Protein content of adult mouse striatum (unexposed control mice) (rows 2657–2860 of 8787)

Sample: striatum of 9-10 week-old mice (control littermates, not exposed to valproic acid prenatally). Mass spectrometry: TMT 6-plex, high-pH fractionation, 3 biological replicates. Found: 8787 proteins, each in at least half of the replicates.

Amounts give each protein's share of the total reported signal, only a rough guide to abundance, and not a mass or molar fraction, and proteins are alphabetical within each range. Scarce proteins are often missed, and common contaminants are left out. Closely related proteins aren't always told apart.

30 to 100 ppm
Alanyl-tRNA editing protein Aarsd1 (Aarsd1); ABC-type oligopeptide transporter ABCB9 (Abcb9); ATP-binding cassette sub-family C member 4 (Abcc4); Actin-like protein 6B (Actl6b); Beta-centractin (Actr1b); Acylphosphatase-1 (Acyp1); Double-stranded RNA-specific adenosine deaminase (Adar); Aftiphilin (Aftph); Alkyldihydroxyacetonephosphate synthase, peroxisomal (Agps); Cytosolic carboxypeptidase 1 (Agtpbp1); A-kinase anchor protein 10, mitochondrial (Akap10); Anaphase-promoting complex subunit 5 (Anapc5); Serine/threonine-protein phosphatase 6 regulatory ankyrin repeat subunit A (Ankrd28); Annexin A2 (Anxa2); MICOS complex subunit Mic27 (Apool); Serine/threonine-protein kinase A-Raf (Araf); Rho guanine nucleotide exchange factor 18 (Arhgef18); Armadillo repeat-containing protein 1 (Armc1); Armadillo repeat-containing protein 10 (Armc10).
cAMP-regulated phosphoprotein 21 (Arpp21); Arf-GAP with SH3 domain, ANK repeat and PH domain-containing protein 2 (Asap2); Acid-sensing ion channel 1 (Asic1); Tether containing UBX domain for GLUT4 (Aspscr1); Arginyl-tRNA--protein transferase 1 (Ate1); Autophagy-related protein 9A (Atg9a); Atlastin-2 (Atl2); Flavin reductase (NADPH) (Blvrb); Bone morphogenetic protein receptor type-2 (Bmpr2); Bromodomain-containing protein 4 (Brd4); BTB/POZ domain-containing protein 17 (Btbd17); Calpain small subunit 1 (Capns1); Cystathionine beta-synthase (Cbs); Coiled-coil domain-containing protein 127 (Ccdc127); Vacuolar fusion protein CCZ1 homolog (Ccz1); Cyclin-dependent kinase 11B (Cdk11b); CDKN2A-interacting protein (Cdkn2aip); Chromodomain-helicase-DNA-binding protein 2 (Chd2); Chitinase domain-containing protein 1 (Chid1).
Rab proteins geranylgeranyltransferase component A 1 (Chm); Charged multivesicular body protein 1a (Chmp1a); Clavesin-1 (Clvs1); Contactin-3 (Cntn3); Cytochrome c oxidase subunit 7B, mitochondrial (Cox7b); Capping protein-inhibiting regulator of actin dynamics (Cracd); Protein cereblon (Crbn); CUB and sushi domain-containing protein 1 (Csmd1); CUB and sushi domain-containing protein 3 (Csmd3); Chondroitin sulfate proteoglycan 4 (Cspg4); CYFIP-related Rac1 interactor A (Cyria); Death-associated protein kinase 1 (Dapk1); GATOR1 complex protein DEPDC5 (Depdc5); DnaJ homolog subfamily B member 6 (Dnajb6); Dynein light chain 1, cytoplasmic (Dynll1); Dual specificity tyrosine-phosphorylation-regulated kinase 1A (Dyrk1a); Double zinc ribbon and ankyrin repeat-containing protein 1 (Dzank1); Eukaryotic translation elongation factor 1 epsilon-1 (Eef1e1); Protein EFR3 homolog A (Efr3a).
Zinc phosphodiesterase ELAC protein 2 (Elac2); Endonuclease domain-containing 1 protein (Endod1); ERI1 exoribonuclease 3 (Eri3); Extended synaptotagmin-2 (Esyt2); Farnesyl pyrophosphate synthase (Fdps); Tyrosine-protein kinase Fer (Fer); Fragile X messenger ribonucleoprotein 1 (Fmr1); Focadhesin (Focad); RNA-binding protein FXR2 (Fxr2); Cytokine-like nuclear factor N-PAC (Glyr1); Guanine nucleotide-binding protein G(i) subunit alpha-1 (Gnai1); Glucosamine-6-phosphate deaminase 1 (Gnpda1); Golgin subfamily A member 5 (Golga5); Glutathione S-transferase Mu 7 (Gstm7); Maleylacetoacetate isomerase (Gstz1); GTP-binding protein 1 (Gtpbp1); Histone H1.5 (H1-5); Intracellular hyaluronan-binding protein 4 (Habp4); Hyaluronan and proteoglycan link protein 2 (Hapln2).
Hemoglobin subunit alpha (Hba); Protein HID1 (Hid1); Estradiol 17-beta-dehydrogenase 11 (Hsd17b11); Very-long-chain 3-oxoacyl-CoA reductase (Hsd17b12); Heat shock 70 kDa protein 12B (Hspa12b); Heat shock 70 kDa protein 14 (Hspa14); Inosine-5'-monophosphate dehydrogenase 1 (Impdh1); Integrin beta-2 (Itgb2); Inter-alpha-trypsin inhibitor heavy chain H3 (Itih3); Alpha-ketoglutarate dehydrogenase component 4 (Kgd4); Dyslexia-associated protein KIAA0319-like protein (Kiaa0319l); Kinesin-associated protein 3 (Kifap3); Kelch-like protein 22 (Klhl22); GTPase KRas (Kras); Laminin subunit beta-1 (Lamb1); Plastin-2 (Lcp1); Leucine-rich repeat LGI family member 2 (Lgi2); LYR motif-containing protein 4 (Lyrm4); Protein mago nashi homolog (Magoh).
Dual specificity mitogen-activated protein kinase kinase 7 (Map2k7); Mitogen-activated protein kinase kinase kinase kinase 5 (Map4k5); MARCKS-related protein (Marcksl1); Muscleblind-like protein 2 (Mbnl2); Myeloid leukemia factor 2 (Mlf2); Malonyl-CoA decarboxylase, mitochondrial (Mlycd); Neprilysin (Mme); MMS19 nucleotide excision repair protein homolog (Mms19); 3-mercaptopyruvate sulfurtransferase (Mpst); Small ribosomal subunit protein mS22 (Mrps22); Small ribosomal subunit protein uS5m (Mrps5); Major vault protein (Mvp); NAD(P)H-hydrate epimerase (Naxe); SH2/SH3 adapter protein Nck1 (Nck1); NADH dehydrogenase [ubiquinone] 1 beta subcomplex subunit 4 (Ndufb4); Deaminated glutathione amidase (Nit1); Nucleoside diphosphate kinase 3 (Nme3); Glycylpeptide N-tetradecanoyltransferase 1 (Nmt1); NAD(P)H dehydrogenase [quinone] 1 (Nqo1).
NudC domain-containing protein 1 (Nudcd1); Cleavage and polyadenylation specificity factor subunit 5 (Nudt21); OCIA domain-containing protein 2 (Ociad2); Protein OSCP1 (Oscp1); Mitochondrial import inner membrane translocase subunit TIM16 (Pam16); Bifunctional 3'-phosphoadenosine 5'-phosphosulfate synthase 1 (Papss1); Protein PBDC1 (Pbdc1); Dual specificity calcium/calmodulin-dependent 3',5'-cyclic nucleotide phosphodiesterase 1A (Pde1a); High affinity cAMP-specific and IBMX-insensitive 3',5'-cyclic phosphodiesterase 8B (Pde8b); [Pyruvate dehydrogenase (acetyl-transferring)] kinase isozyme 2, mitochondrial (Pdk2); PiggyBac transposable element-derived protein 5 (Pgbd5); Phosphatidylinositol 4-kinase type 2-alpha (Pi4k2a); Phosphatidylinositol 4,5-bisphosphate 3-kinase catalytic subunit beta isoform (Pik3cb); Membrane-associated phosphatidylinositol transfer protein 3 (Pitpnm3); Purine nucleoside phosphorylase (Pnp); Patatin-like phospholipase domain-containing protein 6 (Pnpla6); Pogo transposable element with ZNF domain (Pogz); Amidophosphoribosyltransferase (Ppat); Protein phosphatase 1 regulatory subunit 12C (Ppp1r12c).
Serine/threonine-protein phosphatase 6 regulatory subunit 1 (Ppp6r1); Palmitoyl-protein thioesterase 1 (Ppt1); Guanine nucleotide-exchange factor SEC12 (Preb); 5'-AMP-activated protein kinase catalytic subunit alpha-1 (Prkaa1); Proteasome subunit alpha type-2 (Psma2); Prostaglandin reductase-3 (Ptgr3); Receptor-type tyrosine-protein phosphatase gamma (Ptprg); Glycogen phosphorylase, liver form (Pygl); Glutamyl-tRNA(Gln) amidotransferase subunit A, mitochondrial (Qrsl1); Ras-related protein Rab-22A (Rab22a); Ras-related protein Rab-23 (Rab23); Ras-related protein Rab-8B (Rab8b); Rab5 GDP/GTP exchange factor (Rabgef1); RAS guanyl-releasing protein 1 (Rasgrp1); RNA binding protein fox-1 homolog 2 (Rbfox2); RNA-binding protein 39 (Rbm39); Receptor expression-enhancing protein 1 (Reep1); RalBP1-associated Eps domain-containing protein 2 (Reps2); Chaperone Ric-8A (Ric8a).
Protein XRP2 (Rp2); Large ribosomal subunit protein uL14 (Rpl23); Small ribosomal subunit protein uS10 (Rps20); Small ribosomal subunit protein uS12 (Rps23); RNA polymerase-associated protein RTF1 homolog (Rtf1); Secretory carrier-associated membrane protein 3 (Scamp3); Actin-histidine N-methyltransferase (Setd3); SH3 domain-binding glutamic acid-rich-like protein 3 (Sh3bgrl3); SHC-transforming protein 3 (Shc3); Signal-induced proliferation-associated 1-like protein 2 (Sipa1l2); Solute carrier family 15 member 2 (Slc15a2); Electrogenic aspartate/glutamate antiporter SLC25A13, mitochondrial (Slc25a13); Zinc transporter SLC39A7 (Slc39a7); Sodium/hydrogen exchanger 7 (Slc9a7); SLIT and NTRK-like protein 5 (Slitrk5); SWI/SNF-related matrix-associated actin-dependent regulator of chromatin subfamily A member 4 (Smarca4); WD40 repeat-containing protein SMU1 (Smu1); U2 small nuclear ribonucleoprotein A' (Snrpa1); Small nuclear ribonucleoprotein-associated protein B (Snrpb).
Spastin (Spast); Testican-2 (Spock2); Signal transducer and activator of transcription 3 (Stat3); Signal transducer and activator of transcription 5B (Stat5b); Serine/threonine-protein kinase 26 (Stk26); Stomatin-like protein 2, mitochondrial (Stoml2); SUN domain-containing protein 2 (Sun2); Synaptojanin-2-binding protein (Synj2bp); Synaptotagmin-5 (Syt5); Threonine--tRNA ligase, mitochondrial (Tars2); TBC1 domain family member 15 (Tbc1d15); Transducin beta-like protein 2 (Tbl2); Transforming growth factor-beta receptor-associated protein 1 (Tgfbrap1); Mitochondrial import inner membrane translocase subunit Tim10 (Timm10); Mitochondrial import inner membrane translocase subunit Tim9 (Timm9); Transducin-like enhancer protein 4 (Tle4); Mechanosensitive cation channel TMEM63B (Tmem63b); DNA topoisomerase 3-beta-1 (Top3b); Tropomyosin alpha-4 chain (Tpm4).
Trafficking protein particle complex subunit 6B (Trappc6b); CCA tRNA nucleotidyltransferase 1, mitochondrial (Trnt1); Transient receptor potential cation channel subfamily V member 2 (Trpv2); Tetratricopeptide repeat protein 1 (Ttc1); Ubiquitin-conjugating enzyme E2 L3 (Ube2l3); Netrin receptor UNC5C (Unc5c); Ubiquitin carboxyl-terminal hydrolase 10 (Usp10); Ubiquitin carboxyl-terminal hydrolase 54 (Usp54); Vacuolar protein-sorting-associated protein 36 (Vps36); Actin nucleation-promoting factor WASL (Wasl); ATPase WRNIP1 (Wrnip1); YLP motif-containing protein 1 (Ylpm1); Centromere/kinetochore protein zw10 homolog (Zw10); Protein zyg-11 homolog B (Zyg11b).